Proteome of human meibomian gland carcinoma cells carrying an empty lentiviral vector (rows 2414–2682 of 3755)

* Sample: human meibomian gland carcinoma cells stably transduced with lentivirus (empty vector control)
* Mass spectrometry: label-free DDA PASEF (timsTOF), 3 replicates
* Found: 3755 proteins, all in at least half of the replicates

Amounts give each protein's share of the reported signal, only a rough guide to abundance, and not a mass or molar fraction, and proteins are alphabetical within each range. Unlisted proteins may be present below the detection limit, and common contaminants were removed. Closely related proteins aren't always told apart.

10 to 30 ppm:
Gene	Description
ABCF3	ATP-binding cassette sub-family F member 3
ABI3BP	Target of Nesh-SH3
ACOX1	Peroxisomal acyl-coenzyme A oxidase 1
ACSL1	Long-chain-fatty-acid--CoA ligase 1
ACTBL2	Beta-actin-like protein 2
ADIRF	Adipogenesis regulatory factor
ADO	2-aminoethanethiol dioxygenase
AKT2	RAC-beta serine/threonine-protein kinase
ALDH6A1	Methylmalonate-semialdehyde/malonate-semialdehyde dehydrogenase [acylating], mitochondrial
ANAPC5	Anaphase-promoting complex subunit 5
ANP32E	Acidic leucine-rich nuclear phosphoprotein 32 family member E
ARHGAP10	Rho GTPase-activating protein 10
ARHGEF10	Rho guanine nucleotide exchange factor 10
ARID1A	AT-rich interactive domain-containing protein 1A
ASAP1	Arf-GAP with SH3 domain, ANK repeat and PH domain-containing protein 1
ASS1	Argininosuccinate synthase
ATG16L1	Autophagy-related protein 16-1
ATP11C	Phospholipid-transporting ATPase IG
ATP5ME	ATP synthase F(0) complex subunit e, mitochondrial
AUP1	Lipid droplet-regulating VLDL assembly factor AUP1
BID	BH3-interacting domain death agonist
BOP1	Ribosome biogenesis protein BOP1
BPGM	Bisphosphoglycerate mutase
BRCC3	Lys-63-specific deubiquitinase BRCC36
CCDC124	Coiled-coil domain-containing protein 124
CCDC88A	Girdin
CCDC93	Coiled-coil domain-containing protein 93
CCND1	G1/S-specific cyclin-D1
CD276	CD276 antigen
CD63	CD63 antigen
CD99L2	CD99 antigen-like protein 2
CDH2	Cadherin-2
CDK4	Cyclin-dependent kinase 4
CDK6	Cyclin-dependent kinase 6
CEBPZ	CCAAT/enhancer-binding protein zeta
CEMIP	Cell migration-inducing and hyaluronan-binding protein
CLGN	Calmegin
CLNS1A	Methylosome subunit pICln
CLPTM1	Putative lipid scramblase CLPTM1
CLUH	Clustered mitochondria protein homolog
CNOT3	CCR4-NOT transcription complex subunit 3
CNPY4	Protein canopy homolog 4
COBLL1	Cordon-bleu protein-like 1
COL5A2	Collagen alpha-2(V) chain
COMMD10	COMM domain-containing protein 10
COMMD4	COMM domain-containing protein 4
COX5B	Cytochrome c oxidase subunit 5B, mitochondrial
CPNE3	Copine-3
CPSF1	Cleavage and polyadenylation specificity factor subunit 1
CPSF2	Cleavage and polyadenylation specificity factor subunit 2
CRIM1	Cysteine-rich motor neuron 1 protein
CTBS	Di-N-acetylchitobiase
CTNNBL1	Beta-catenin-like protein 1
CUL5	Cullin-5
DBT	Lipoamide acyltransferase component of branched-chain alpha-keto acid dehydrogenase complex, mitochondrial
DDX60	Probable ATP-dependent RNA helicase DDX60
DECR2	Peroxisomal 2,4-dienoyl-CoA reductase [(3E)-enoyl-CoA-producing]
DEGS1	Sphingolipid delta(4)-desaturase DES1
DHCR7	7-dehydrocholesterol reductase
DHFR	Dihydrofolate reductase
DHRS7	Dehydrogenase/reductase SDR family member 7
DIABLO	Diablo IAP-binding mitochondrial protein
DNAAF5	Dynein axonemal assembly factor 5
DNAJC9	DnaJ homolog subfamily C member 9
DNTTIP2	Deoxynucleotidyltransferase terminal-interacting protein 2
DPM1	Dolichol-phosphate mannosyltransferase subunit 1
DPYSL4	Dihydropyrimidinase-related protein 4
DTNBP1	Dysbindin
EFEMP1	EGF-containing fibulin-like extracellular matrix protein 1
EIF2B2	Translation initiation factor eIF2B subunit beta
EIPR1	EARP and GARP complex-interacting protein 1
ELMOD2	ELMO domain-containing protein 2
ELOVL1	Very long chain fatty acid elongase 1
EMC2	ER membrane protein complex subunit 2
EMC3	ER membrane protein complex subunit 3
EXOSC2	Exosome complex component RRP4
FAM50A	Protein FAM50A
FHL3	Four and a half LIM domains protein 3
FN3KRP	Ketosamine-3-kinase
FTSJ3	pre-rRNA 2'-O-ribose RNA methyltransferase FTSJ3
GADD45GIP1	Large ribosomal subunit protein mL64
GALE	UDP-glucose 4-epimerase
GBP2	Guanylate-binding protein 2
GCC2	GRIP and coiled-coil domain-containing protein 2
GCLC	Glutamate--cysteine ligase catalytic subunit
GIT1	ARF GTPase-activating protein GIT1
GOSR1	Golgi SNAP receptor complex member 1
GPSM1	G-protein-signaling modulator 1
GRAMD2B	GRAM domain-containing protein 2B
GREM1	Gremlin-1
GTF2F1	General transcription factor IIF subunit 1
GTPBP1	GTP-binding protein 1
HEXIM1	Protein HEXIM1
HMBS	Porphobilinogen deaminase
HSBP1	Heat shock factor-binding protein 1
HSPA4L	Heat shock 70 kDa protein 4L
HSPG2	Basement membrane-specific heparan sulfate proteoglycan core protein
HTATIP2	Protein HTATIP2
HTATSF1	17S U2 SnRNP complex component HTATSF1
IGBP1	Immunoglobulin-binding protein 1
IGFBP5	Insulin-like growth factor-binding protein 5
IK	Protein Red
ISCU	Iron-sulfur cluster assembly enzyme ISCU
ITGA1	Integrin alpha-1
ITGAE	Integrin alpha-E
KIDINS220	Kinase D-interacting substrate of 220 kDa
KPNA1	Importin subunit alpha-5
KYAT3	Kynurenine--oxoglutarate transaminase 3
LACTB2	Endoribonuclease LACTB2
LARS2	Leucine--tRNA ligase, mitochondrial
LIN7C	Protein lin-7 homolog C
LRRC40	Leucine-rich repeat-containing protein 40
LSM1	U6 snRNA-associated Sm-like protein LSm1
LSM2	U6 snRNA-associated Sm-like protein LSm2
LTBP2	Latent-transforming growth factor beta-binding protein 2
LYPLA1	Acyl-protein thioesterase 1
LZIC	Protein LZIC
LZTFL1	Leucine zipper transcription factor-like protein 1
MAGT1	Dolichyl-diphosphooligosaccharide--protein glycosyltransferase subunit MAGT1
MALT1	Mucosa-associated lymphoid tissue lymphoma translocation protein 1
MAPK9	Mitogen-activated protein kinase 9
ME2	NAD-dependent malic enzyme, mitochondrial
MID1	E3 ubiquitin-protein ligase Midline-1
MIX23	Protein MIX23
MON2	Protein MON2 homolog
MOV10	Helicase MOV-10
MRI1	Methylthioribose-1-phosphate isomerase
MRPL12	Large ribosomal subunit protein bL12m
MRPL22	Large ribosomal subunit protein uL22m
MRPL32	Large ribosomal subunit protein bL32m
MRPL46	Large ribosomal subunit protein mL46
MRPS22	Small ribosomal subunit protein mS22
MRTO4	mRNA turnover protein 4 homolog
MT-ATP6	ATP synthase F(0) complex subunit a
MTCH1	Mitochondrial carrier homolog 1
MTX1	Metaxin-1
MYD88	Myeloid differentiation primary response protein MyD88
NAGLU	Alpha-N-acetylglucosaminidase
NCAPG	Condensin complex subunit 3
NDUFA10	NADH dehydrogenase [ubiquinone] 1 alpha subcomplex subunit 10, mitochondrial
NDUFAB1	Acyl carrier protein, mitochondrial
NDUFB10	NADH dehydrogenase [ubiquinone] 1 beta subcomplex subunit 10
NECTIN3	Nectin-3
NEDD4	E3 ubiquitin-protein ligase NEDD4
NFIC	Nuclear factor 1 C-type
NFU1	NFU1 iron-sulfur cluster scaffold homolog, mitochondrial
NIPSNAP2	Protein NipSnap homolog 2
NIT1	Deaminated glutathione amidase
NLRP10	NACHT, LRR and PYD domains-containing protein 10
NOC2L	Nucleolar complex protein 2 homolog
NRP1	Neuropilin-1
NUDCD2	NudC domain-containing protein 2
NUFIP2	FMR1-interacting protein NUFIP2
NUP50	Nuclear pore complex protein Nup50
NUP85	Nuclear pore complex protein Nup85
OCIAD1	OCIA domain-containing protein 1
OS9	Protein OS-9
OSGEP	tRNA N6-adenosine threonylcarbamoyltransferase
PACS1	Phosphofurin acidic cluster sorting protein 1
PAIP1	Polyadenylate-binding protein-interacting protein 1
PDS5B	Sister chromatid cohesion protein PDS5 homolog B
PGP	Glycerol-3-phosphate phosphatase
PHF6	PHD finger protein 6
PHLDB2	Pleckstrin homology-like domain family B member 2
PIP5K1C	Phosphatidylinositol 4-phosphate 5-kinase type-1 gamma
PKD2	Polycystin-2
PLCB3	1-phosphatidylinositol 4,5-bisphosphate phosphodiesterase beta-3
PLEKHM2	Pleckstrin homology domain-containing family M member 2
PMM1	Phosphomannomutase 1
PNPLA6	Patatin-like phospholipase domain-containing protein 6
POGLUT2	Protein O-glucosyltransferase 2
POP1	Ribonucleases P/MRP protein subunit POP1
PPID	Peptidyl-prolyl cis-trans isomerase D
PPIG	Peptidyl-prolyl cis-trans isomerase G
PPP1R11	E3 ubiquitin-protein ligase PPP1R11
PPP1R2	Protein phosphatase inhibitor 2
PRKAB1	5'-AMP-activated protein kinase subunit beta-1
PRNP	Major prion protein
PRPF3	U4/U6 small nuclear ribonucleoprotein Prp3
PRPF31	U4/U6 small nuclear ribonucleoprotein Prp31
PUM3	Pumilio homolog 3
PYCARD	Apoptosis-associated speck-like protein containing a CARD
QKI	KH domain-containing RNA-binding protein QKI
RAB13	Ras-related protein Rab-13
RAB8B	Ras-related protein Rab-8B
RABGEF1	Rab5 GDP/GTP exchange factor
RABL6	Rab-like protein 6
RAP2B	Ras-related protein Rap-2b
RBM10	RNA-binding protein 10
RBM17	Splicing factor 45
RBPJ	Recombining binding protein suppressor of hairless
RHEB	GTP-binding protein Rheb
RILPL1	RILP-like protein 1
RP2	Protein XRP2
RPL26L1	Ribosomal protein uL24-like
RPS29	Small ribosomal subunit protein uS14
RRAGA	Ras-related GTP-binding protein A
RTF1	RNA polymerase-associated protein RTF1 homolog
SACS	Sacsin
SAMD9L	Sterile alpha motif domain-containing protein 9-like
SCCPDH	Saccharopine dehydrogenase-like oxidoreductase
SCLT1	Sodium channel and clathrin linker 1
SDC1	Syndecan-1
SDHC	Succinate dehydrogenase cytochrome b560 subunit, mitochondrial
SERPINB6	Serpin B6
SERPINE1	Plasminogen activator inhibitor 1
SF3B5	Splicing factor 3B subunit 5
SHFL	Shiftless antiviral inhibitor of ribosomal frameshifting protein
SLC25A20	Mitochondrial carnitine/acylcarnitine carrier protein
SLC35B2	Adenosine 3'-phospho 5'-phosphosulfate transporter 1
SLC39A7	Zinc transporter SLC39A7
SLC4A7	Sodium bicarbonate cotransporter 3
SLC7A1	High affinity cationic amino acid transporter 1
SLC7A5	Large neutral amino acids transporter small subunit 1
SMARCE1	SWI/SNF-related matrix-associated actin-dependent regulator of chromatin subfamily E member 1
SMTN	Smoothelin
SMYD5	Protein-lysine N-trimethyltransferase SMYD5
SNF8	Vacuolar-sorting protein SNF8
SNRNP40	U5 small nuclear ribonucleoprotein 40 kDa protein
SNX4	Sorting nexin-4
SNX5	Sorting nexin-5
SRA1	Steroid receptor RNA activator 1
SRGAP1	SLIT-ROBO Rho GTPase-activating protein 1
SRGAP2	SLIT-ROBO Rho GTPase-activating protein 2
SRI	Sorcin
SRPK1	SRSF protein kinase 1
SRR	Serine racemase
SRSF11	Serine/arginine-rich splicing factor 11
STAG1	Cohesin subunit SA-1
STARD13	StAR-related lipid transfer protein 13
STK39	STE20/SPS1-related proline-alanine-rich protein kinase
SUPT6H	Transcription elongation factor SPT6
SYNC	Syncoilin
SYNE3	Nesprin-3
TAOK1	Serine/threonine-protein kinase TAO1
TARBP2	RISC-loading complex subunit TARBP2
TFAM	Transcription factor A, mitochondrial
TGOLN2	Trans-Golgi network integral membrane protein 2
TIMP1	Metalloproteinase inhibitor 1
TMBIM6	Bax inhibitor 1
TMEM119	Transmembrane protein 119
TMEM30A	Cell cycle control protein 50A
TMEM41B	Transmembrane protein 41B
TOM1L2	TOM1-like protein 2
TOMM34	Mitochondrial import receptor subunit TOM34
TRIM32	E3 ubiquitin-protein ligase TRIM32
TRIM5	Tripartite motif-containing protein 5
TRIM56	E3 ubiquitin-protein ligase TRIM56
TRIP13	Pachytene checkpoint protein 2 homolog
TRIR	Telomerase RNA component interacting RNase
TRMT1	tRNA (guanine(26)-N(2))-dimethyltransferase
TRNT1	CCA tRNA nucleotidyltransferase 1, mitochondrial
TXNRD2	Thioredoxin reductase 2, mitochondrial
TYMS	Thymidylate synthase
UBA5	Ubiquitin-like modifier-activating enzyme 5
UBE2H	Ubiquitin-conjugating enzyme E2 H
UBE2R2	Ubiquitin-conjugating enzyme E2 R2
UBE4B	Ubiquitin conjugation factor E4 B
UEVLD	Ubiquitin-conjugating enzyme E2 variant 3
VCPIP1	Deubiquitinating protein VCPIP1
VPS33B	Vacuolar protein sorting-associated protein 33B
VPS52	Vacuolar protein sorting-associated protein 52 homolog
VTI1B	Vesicle transport through interaction with t-SNAREs homolog 1B
WDR13	WD repeat-containing protein 13
WDR26	WD repeat-containing protein 26
WDR41	WD repeat-containing protein 41
WDR43	WD repeat-containing protein 43
WIPI2	WD repeat domain phosphoinositide-interacting protein 2
ZC3H14	Zinc finger CCCH domain-containing protein 14